## adr-2 – Double-stranded RNA-specific adenosine deaminase adr-2 in Caenorhabditis elegans

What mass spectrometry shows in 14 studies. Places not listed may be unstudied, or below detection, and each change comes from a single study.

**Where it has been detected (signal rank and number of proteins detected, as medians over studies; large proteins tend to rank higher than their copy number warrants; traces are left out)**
  whole animal | #2500 of 5000 (3 studies, 2100 to 2700)
  L4 larva | #2800 of 6000 (1 study)
  larva | #2300 of 3300 (1 study)
  young adult | #2900 of 5200 (2 studies, 2800 to 3000)
  whole body | #3200 of 5200 (5 studies, 2300 to 3400)
  whole organism | #3400 of 5300 (1 study)

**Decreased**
  added Sip1 vs no added chaperone — insoluble fraction of lysate from non-synchronized hsp-17 deletion Caenorhabditis elegans heated at 37 °C — 1.8× (n=4)

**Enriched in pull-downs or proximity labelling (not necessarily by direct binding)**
  TurboID::NPP-14 pull-down vs TurboID::PIE-1 3'UTR control — TurboID proximity-labelling pull-downs from adult Caenorhabditis elegans — 21× (n=3)